## Nuclear pore-enriched fraction of human DLD-1 cells carrying auxin-degradable RANGAP1 [1-278 of 2788]

RANGAP1 activates GTP hydrolysis by the small GTPase Ran. In its SUMO-modified form it is anchored to RANBP2 on the cytoplasmic filaments of the nuclear pore, where it helps set the Ran gradient that drives transport. Here both RANGAP1 alleles in DLD-1 colorectal cancer cells carry an auxin-inducible degron, and these cells were not given auxin. The fraction comes from detergent extraction and Empigen elution of the cells.

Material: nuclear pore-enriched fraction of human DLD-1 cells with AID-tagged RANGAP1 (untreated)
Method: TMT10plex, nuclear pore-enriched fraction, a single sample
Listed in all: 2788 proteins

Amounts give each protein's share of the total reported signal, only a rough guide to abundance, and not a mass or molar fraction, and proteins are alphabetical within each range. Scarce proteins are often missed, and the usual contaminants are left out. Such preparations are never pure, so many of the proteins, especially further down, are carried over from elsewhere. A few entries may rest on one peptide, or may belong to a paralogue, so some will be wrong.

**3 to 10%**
symbol,protein,annotated_in
ACTB,"Actin, cytoplasmic 1",cytoplasm and cytoskeleton
LMNA,Prelamin-A/C,nucleus and nucleoplasm
PLEC,Plectin,cytoplasm and cytoskeleton

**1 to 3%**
gene_name,description,annotated_in
AHNAK,Neuroblast differentiation-associated protein AHNAK,nucleus
DSP,Desmoplakin,cell junction and desmosome
EEF1A1,Elongation factor 1-alpha 1,cytoplasm and nucleus
GAPDH,Glyceraldehyde-3-phosphate dehydrogenase,cytoplasm and cytosol
HNRNPA1,Heterogeneous nuclear ribonucleoprotein A1,nucleus and cytoplasm
HNRNPC,Heterogeneous nuclear ribonucleoproteins C1/C2,nucleus
HNRNPL,Heterogeneous nuclear ribonucleoprotein L,nucleus and nucleoplasm
LMNB1,Lamin-B1,nucleus
NONO,Non-POU domain-containing octamer-binding protein,nucleus and nucleolus
PARP1,Poly [ADP-ribose] polymerase 1,chromosome and nucleus
SFPQ,"Splicing factor, proline- and glutamine-rich",nucleus and cytoplasm
TUBB4B,Tubulin beta-4B chain,cytoplasm and cytoskeleton

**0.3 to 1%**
symbol,description,annotated_in
CORO1C,Coronin-1C,cell membrane and cell projection
DDX17,Probable ATP-dependent RNA helicase DDX17,nucleus and nucleolus
DDX3X,ATP-dependent RNA helicase DDX3X,cell membrane and nucleus
DDX5,Probable ATP-dependent RNA helicase DDX5,nucleus and nucleolus
FLNA,Filamin-A,cytoplasm and cell cortex
FUS,RNA-binding protein FUS,nucleus
HMGB1,High mobility group protein B1,nucleus and chromosome
HMGB2,High mobility group protein B2,nucleus and chromosome
HNRNPA2B1,Heterogeneous nuclear ribonucleoproteins A2/B1,nucleus and nucleoplasm
HNRNPA3,Heterogeneous nuclear ribonucleoprotein A3,nucleus
HNRNPR,Heterogeneous nuclear ribonucleoprotein R,nucleus and microsome
HNRNPU,Heterogeneous nuclear ribonucleoprotein U,nucleus and chromosome
ILF3,Interleukin enhancer-binding factor 3,nucleus and nucleolus
LIMA1,LIM domain and actin-binding protein 1,cytoplasm and cell junction
LMNB2,Lamin-B2,nucleus
MAP4,Microtubule-associated protein 4,cytoplasm and cytoskeleton
NOP56,Nucleolar protein 56,nucleus and nucleolus
NPM1,Nucleophosmin,nucleus and nucleolus
PPL,Periplakin,cell junction and desmosome
PRPF8,Pre-mRNA-processing-splicing factor 8,nucleus
PSIP1,PC4 and SFRS1-interacting protein,nucleus
RANBP2,E3 SUMO-protein ligase RanBP2,nucleus and nuclear pore complex
RBMX,"RNA-binding motif protein, X chromosome",nucleus
RCC2,Protein RCC2,nucleus and nucleolus
SEPTIN9,Septin-9,cytoplasm and cytoskeleton
SMCHD1,Structural maintenance of chromosomes flexible hinge domain-containing protein 1,chromosome
SNRNP200,U5 small nuclear ribonucleoprotein 200 kDa helicase,nucleus
SPTAN1,"Spectrin alpha chain, non-erythrocytic 1",cytoplasm and cytoskeleton
SPTBN1,"Spectrin beta chain, non-erythrocytic 1",cytoplasm and cytoskeleton
SUB1,Activated RNA polymerase II transcriptional coactivator p15,nucleus
SYNCRIP,Heterogeneous nuclear ribonucleoprotein Q,cytoplasm and microsome
TPR,Nucleoprotein TPR,nucleus and nuclear pore complex
TUBB,Tubulin beta chain,cytoplasm and cytoskeleton

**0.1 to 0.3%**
gene,protein_name,annotated_in
ABCF1,ATP-binding cassette sub-family F member 1,cytoplasm and nucleus
ACIN1,Apoptotic chromatin condensation inducer in the nucleus,nucleus and nucleoplasm
ALDH18A1,Delta-1-pyrroline-5-carboxylate synthase,mitochondrion
ALDOA,Fructose-bisphosphate aldolase A,cytoplasm and myofibril
APEX1,DNA repair nuclease/redox regulator APEX1,nucleus and nucleolus
CENPF,Centromere protein F,cytoplasm and perinuclear region
CHD4,Chromodomain-helicase-DNA-binding protein 4,nucleus and cytoplasm
CKAP4,Cytoskeleton-associated protein 4,endoplasmic reticulum and cell membrane
CNN3,Calponin-3,
CORO1A,Coronin-1A,cytoplasm and cytoskeleton
CORO1B,Coronin-1B,cytoplasm and cytoskeleton
CRYBG1,Beta/gamma crystallin domain-containing protein 1,
CRYZ,Quinone oxidoreductase,cytoplasm
CTTN,Src substrate cortactin,cytoplasm and cytoskeleton
DDX21,Nucleolar RNA helicase 2,nucleus and nucleolus
DDX23,Probable ATP-dependent RNA helicase DDX23,nucleus and chromosome
DEK,Protein DEK,nucleus
DHX9,ATP-dependent RNA helicase A,nucleus and nucleoplasm
DNMT1,DNA (cytosine-5)-methyltransferase 1,nucleus
DSG2,Desmoglein-2,cell membrane and cell junction
EFTUD2,116 kDa U5 small nuclear ribonucleoprotein component,nucleus
EIF5B,Eukaryotic translation initiation factor 5B,cytoplasm
EPRS1,Bifunctional glutamate/proline--tRNA ligase,cytoplasm and cytosol
EWSR1,RNA-binding protein EWS,nucleus and cytoplasm
EZR,Ezrin,apical cell membrane and cell projection
FBL,rRNA 2'-O-methyltransferase fibrillarin,nucleus and nucleolus
FLNB,Filamin-B,cytoplasm and cell cortex
HCFC1,Host cell factor 1,cytoplasm and nucleus
HDAC2,Histone deacetylase 2,nucleus and cytoplasm
HNRNPA0,Heterogeneous nuclear ribonucleoprotein A0,nucleus
HNRNPAB,Heterogeneous nuclear ribonucleoprotein A/B,nucleus and cytoplasm
HNRNPDL,Heterogeneous nuclear ribonucleoprotein D-like,nucleus and cytoplasm
HNRNPK,Heterogeneous nuclear ribonucleoprotein K,cytoplasm and nucleus
HSPA5,Endoplasmic reticulum chaperone BiP,endoplasmic reticulum and melanosome
HSPA8,Heat shock cognate 71 kDa protein,cytoplasm and melanosome
ILF2,Interleukin enhancer-binding factor 2,nucleus and nucleolus
JUP,Junction plakoglobin,cell junction and adherens junction
KHDRBS1,"KH domain-containing, RNA-binding, signal transduction-associated protein 1",nucleus and cytoplasm
KIF2A,Kinesin-like protein KIF2A,cytoplasm and cytoskeleton
KTN1,Kinectin,endoplasmic reticulum
LAD1,Ladinin-1,secreted and extracellular space
LIG3,DNA ligase 3,mitochondrion and nucleus
LUZP1,Leucine zipper protein 1,cytoplasm and cytoskeleton
MACF1,"Microtubule-actin cross-linking factor 1, isoforms 1/2/3/4/5",cytoplasm and cytoskeleton
MCM2,DNA replication licensing factor MCM2,nucleus and chromosome
MCM3,DNA replication licensing factor MCM3,nucleus and chromosome
MCM4,DNA replication licensing factor MCM4,nucleus and chromosome
MCM5,DNA replication licensing factor MCM5,nucleus and chromosome
MCM6,DNA replication licensing factor MCM6,nucleus and chromosome
MISP,Mitotic interactor and substrate of PLK1,cell junction and focal adhesion
MKI67,Proliferation marker protein Ki-67,chromosome and nucleus
MPRIP,Myosin phosphatase Rho-interacting protein,cytoplasm and cytoskeleton
MTHFD1,"C-1-tetrahydrofolate synthase, cytoplasmic",cytoplasm
MYH9,Myosin-9,cytoplasm and cytoskeleton
MYO1C,Unconventional myosin-Ic,cytoplasm and nucleus
NCL,Nucleolin,nucleus and nucleolus
NOLC1,Nucleolar and coiled-body phosphoprotein 1,nucleus and nucleolus
NOP58,Nucleolar protein 58,nucleus and nucleolus
NT5E,5'-nucleotidase,cell membrane
NUMA1,Nuclear mitotic apparatus protein 1,nucleus and nucleoplasm
NUP133,Nuclear pore complex protein Nup133,nucleus and nuclear pore complex
NUP153,Nuclear pore complex protein Nup153,nucleus and nuclear pore complex
NUP210,Nuclear pore membrane glycoprotein 210,nucleus and nuclear pore complex
NUP93,Nuclear pore complex protein Nup93,nucleus and nuclear pore complex
NUP98,Nuclear pore complex protein Nup98-Nup96,nucleus and nuclear pore complex
PCNA,Proliferating cell nuclear antigen,nucleus
PKP2,Plakophilin-2,nucleus and cell junction
PPIB,Peptidyl-prolyl cis-trans isomerase B,virion and endoplasmic reticulum
PRKDC,DNA-dependent protein kinase catalytic subunit,nucleus and nucleolus
PRPF40A,Pre-mRNA-processing factor 40 homolog A,nucleus
PRPF6,Pre-mRNA-processing factor 6,nucleus and nucleoplasm
PSPC1,Paraspeckle component 1,nucleus and nucleolus
PTBP1,Polypyrimidine tract-binding protein 1,nucleus
PWP2,Periodic tryptophan protein 2 homolog,nucleus and nucleolus
RAD50,DNA repair protein RAD50,nucleus and chromosome
RAE1,mRNA export factor RAE1,cytoplasm and nucleus
RALY,RNA-binding protein Raly,nucleus
RBBP7,Histone-binding protein RBBP7,nucleus
RBM14,RNA-binding protein 14,nucleus and nucleolus
RBM25,RNA-binding protein 25,nucleus and cytoplasm
RECQL,ATP-dependent DNA helicase Q1,nucleus
RRBP1,Ribosome-binding protein 1,endoplasmic reticulum
SAFB,Scaffold attachment factor B1,nucleus
SAFB2,Scaffold attachment factor B2,cytoplasm and nucleus
SART1,U4/U6.U5 tri-snRNP-associated protein 1,nucleus
SEPTIN11,Septin-11,cytoplasm and cytoskeleton
SEPTIN7,Septin-7,cytoplasm and chromosome
SMARCA5,SWI/SNF-related matrix-associated actin-dependent regulator of chromatin subfamily A member 5,nucleus and chromosome
SMARCC1,SWI/SNF complex subunit SMARCC1,nucleus and cytoplasm
SMC1A,Structural maintenance of chromosomes protein 1A,nucleus and chromosome
SMC3,Structural maintenance of chromosomes protein 3,nucleus and chromosome
SNRNP70,U1 small nuclear ribonucleoprotein 70 kDa,nucleus and nucleoplasm
SP100,Nuclear autoantigen Sp-100,nucleus and pml body
SRSF3,Serine/arginine-rich splicing factor 3,nucleus and cytoplasm
SSRP1,FACT complex subunit SSRP1,nucleus and nucleolus
SUPT16H,FACT complex subunit SPT16,nucleus and chromosome
SUPT6H,Transcription elongation factor SPT6,nucleus
SVIL,Supervillin,cell membrane and cytoplasm
TAF15,TATA-binding protein-associated factor 2N,nucleus and cytoplasm
TCOF1,Treacle protein,nucleus and nucleolus
THOC2,THO complex subunit 2,nucleus and cytoplasm
THRAP3,Thyroid hormone receptor-associated protein 3,nucleus and nucleoplasm
TJP1,Tight junction protein 1,cell membrane and cell junction
TJP2,Tight junction protein 2,cell junction and adherens junction
TMPO,"c(""Lamina-associated polypeptide 2, isoforms beta/gamma",
TOP1,DNA topoisomerase 1,nucleus and nucleolus
TOP2A,DNA topoisomerase 2-alpha,cytoplasm and nucleus
TOP2B,DNA topoisomerase 2-beta,nucleus and nucleolus
UACA,Uveal autoantigen with coiled-coil domains and ankyrin repeats,nucleus and cytoplasm
UBTF,Nucleolar transcription factor 1,nucleus and nucleolus
WDR36,WD repeat-containing protein 36,

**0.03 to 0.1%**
gene,name,annotated_in
ABLIM1,Actin-binding LIM protein 1,cytoplasm and cytoskeleton
ACTL6A,Actin-like protein 6A,nucleus
ACTN4,Alpha-actinin-4,nucleus and cytoplasm
ACTR2,Actin-related protein 2,cytoplasm and cytoskeleton
ACTR3,Actin-related protein 3,cytoplasm and cytoskeleton
ADD1,Alpha-adducin,cytoplasm and cytoskeleton
ADD3,Gamma-adducin,cytoplasm and cytoskeleton
ADNP,Activity-dependent neuroprotector homeobox protein,nucleus and chromosome
AFDN,Afadin,cell junction and adherens junction
AKAP9,A-kinase anchor protein 9,Golgi and cytoplasm
ARID1A,AT-rich interactive domain-containing protein 1A,nucleus
ARPC1B,Actin-related protein 2/3 complex subunit 1B,cytoplasm and cytoskeleton
BAIAP2L1,BAR/IMD domain-containing adapter protein 2-like 1,cytoplasm and cytoskeleton
BCLAF1,Bcl-2-associated transcription factor 1,cytoplasm and nucleus
BRD2,Bromodomain-containing protein 2,nucleus and chromosome
BUB3,Mitotic checkpoint protein BUB3,nucleus and chromosome
CAPZB,F-actin-capping protein subunit beta,cytoplasm and cytoskeleton
CBX5,Chromobox protein homolog 5,nucleus and chromosome
CCN1,CCN family member 1,secreted
CD2AP,CD2-associated protein,cytoplasm and cytoskeleton
CDC42BPB,Serine/threonine-protein kinase MRCK beta,cytoplasm and cell membrane
CDC5L,Cell division cycle 5-like protein,nucleus and cytoplasm
CGN,Cingulin,cell junction and tight junction
CHAMP1,Chromosome alignment-maintaining phosphoprotein 1,nucleus and chromosome
CIRBP,Cold-inducible RNA-binding protein,nucleus and nucleoplasm
CPSF1,Cleavage and polyadenylation specificity factor subunit 1,nucleus and nucleoplasm
DDX1,ATP-dependent RNA helicase DDX1,nucleus and cytoplasm
DDX46,Probable ATP-dependent RNA helicase DDX46,nucleus and cajal body
DHX15,ATP-dependent RNA helicase DHX15,nucleus and nucleolus
DKC1,H/ACA ribonucleoprotein complex subunit DKC1,nucleus and nucleolus
DNM2,Dynamin-2,cytoplasm and cytoskeleton
DPYSL2,Dihydropyrimidinase-related protein 2,cytoplasm and cytosol
DYNC1H1,Cytoplasmic dynein 1 heavy chain 1,cytoplasm and cytoskeleton
EIF2A,Eukaryotic translation initiation factor 2A,
EML4,Echinoderm microtubule-associated protein-like 4,cytoplasm and cytoskeleton
FAT1,Protocadherin Fat 1,cell membrane and nucleus
FKBP3,Peptidyl-prolyl cis-trans isomerase FKBP3,nucleus
GRHL2,Grainyhead-like protein 2 homolog,nucleus and membrane
H1-2,Histone H1.2,nucleus and chromosome
HEATR1,HEAT repeat-containing protein 1,nucleus and nucleolus
HNRNPD,Heterogeneous nuclear ribonucleoprotein D0,nucleus and cytoplasm
HNRNPLL,Heterogeneous nuclear ribonucleoprotein L-like,
HSD17B4,Peroxisomal multifunctional enzyme type 2,peroxisome
KDM1A,Lysine-specific histone demethylase 1A,nucleus and chromosome
KIF4A,Chromosome-associated kinesin KIF4A,nucleus and cytoplasm
LMO7,LIM domain only protein 7,
MCM7,DNA replication licensing factor MCM7,nucleus and chromosome
MDH2,"Malate dehydrogenase, mitochondrial",mitochondrion
MORC2,ATPase MORC2,nucleus and cytoplasm
MPHOSPH10,U3 small nucleolar ribonucleoprotein protein MPP10,nucleus and nucleolus
MRE11,Double-strand break repair protein MRE11,nucleus and chromosome
MTA2,Metastasis-associated protein MTA2,nucleus
MYL12B,Myosin regulatory light chain 12B,
MYL6,Myosin light polypeptide 6,
MYO1B,Unconventional myosin-Ib,
MYO1D,Unconventional myosin-Id,cytoplasm and perikaryon
NOP2,28S rRNA (cytosine(4447)-C(5))-methyltransferase,nucleus and nucleolus
NUP160,Nuclear pore complex protein Nup160,nucleus and nuclear pore complex
NUP188,Nucleoporin NUP188,nucleus and nuclear pore complex
NUP205,Nuclear pore complex protein Nup205,nucleus and nuclear pore complex
NUP214,Nuclear pore complex protein Nup214,nucleus and nuclear pore complex
NUP54,Nucleoporin p54,nucleus and nuclear pore complex
NUP58,Nucleoporin p58/p45,nucleus and nuclear pore complex
NUP62,Nuclear pore glycoprotein p62,nucleus and nuclear pore complex
NUP88,Nuclear pore complex protein Nup88,nucleus and nuclear pore complex
PA2G4,Proliferation-associated protein 2G4,cytoplasm and nucleus
PBRM1,Protein polybromo-1,nucleus
PDCD11,Protein RRP5 homolog,nucleus and nucleolus
PDS5B,Sister chromatid cohesion protein PDS5 homolog B,nucleus
PNN,Pinin,nucleus and cell junction
POLR1A,DNA-directed RNA polymerase I subunit RPA1,nucleus and nucleolus
PPP1R10,Serine/threonine-protein phosphatase 1 regulatory subunit 10,nucleus and chromosome
PPP1R12A,Protein phosphatase 1 regulatory subunit 12A,cytoplasm and cytoskeleton
PRDX1,Peroxiredoxin-1,cytoplasm and melanosome
PRPF19,Pre-mRNA-processing factor 19,nucleus and nucleoplasm
RACK1,Small ribosomal subunit protein RACK1,cell membrane and cytoplasm
RBBP6,E3 ubiquitin-protein ligase RBBP6,nucleus and nucleolus
RBM39,RNA-binding protein 39,nucleus
RCC1,Regulator of chromosome condensation,nucleus and chromosome
RFC1,Replication factor C subunit 1,nucleus
RIF1,Telomere-associated protein RIF1,nucleus and chromosome
RPL4,Large ribosomal subunit protein uL4,cytoplasm
RRP9,U3 small nucleolar RNA-interacting protein 2,nucleus and nucleolus
RTCB,RNA-splicing ligase RtcB homolog,nucleus and cytoplasm
RUVBL1,RuvB-like 1,nucleus and nucleoplasm
SAP18,Histone deacetylase complex subunit SAP18,nucleus and cytoplasm
SEPTIN2,Septin-2,cytoplasm and cytoskeleton
SERBP1,SERPINE1 mRNA-binding protein 1,cytoplasm and nucleus
SF3B1,Splicing factor 3B subunit 1,nucleus
SF3B2,Splicing factor 3B subunit 2,nucleus
SF3B3,Splicing factor 3B subunit 3,nucleus
SIPA1L1,Signal-induced proliferation-associated 1-like protein 1,cytoplasm and cytoskeleton
SMARCA4,SWI/SNF-related matrix-associated actin-dependent regulator of chromatin subfamily A member 4,nucleus
SMARCC2,SWI/SNF complex subunit SMARCC2,nucleus
SMARCE1,SWI/SNF-related matrix-associated actin-dependent regulator of chromatin subfamily E member 1,nucleus
SMC5,Structural maintenance of chromosomes protein 5,nucleus and chromosome
SMC6,Structural maintenance of chromosomes protein 6,nucleus and chromosome
SNRNP40,U5 small nuclear ribonucleoprotein 40 kDa protein,nucleus
SNW1,SNW domain-containing protein 1,nucleus
SRRM1,Serine/arginine repetitive matrix protein 1,nucleus
SRRM2,Serine/arginine repetitive matrix protein 2,nucleus
TBL3,Transducin beta-like protein 3,nucleus and nucleolus
THOC1,THO complex subunit 1,nucleus and nucleoplasm
THOC5,THO complex subunit 5,nucleus and cytoplasm
THOC6,THO complex subunit 6,nucleus
TP53BP1,TP53-binding protein 1,nucleus and chromosome
TPX2,Targeting protein for Xklp2,nucleus and cytoplasm
TUBA4A,Tubulin alpha-4A chain,cytoplasm and cytoskeleton
UHRF1,E3 ubiquitin-protein ligase UHRF1,nucleus
USP39,Ubiquitin carboxyl-terminal hydrolase 39,nucleus
VRK1,Serine/threonine-protein kinase VRK1,nucleus and cytoplasm
WDR3,WD repeat-containing protein 3,nucleus and nucleolus
WDR33,pre-mRNA 3' end processing protein WDR33,nucleus
WDR43,WD repeat-containing protein 43,nucleus and nucleolus
WDR5,WD repeat-containing protein 5,nucleus
XRCC1,DNA repair protein XRCC1,nucleus and chromosome
YLPM1,YLP motif-containing protein 1,nucleus
ZFR,Zinc finger RNA-binding protein,nucleus and cytoplasm
ZNF638,Zinc finger protein 638,nucleus

Actin, plectin, lamin A/C and tubulin beta-4B lead the list, so this preparation retains a sizeable cytoskeletal component alongside lamina and hnRNPs. TPR and RANBP2 represent the pore. Keratins were excluded during the authors' processing.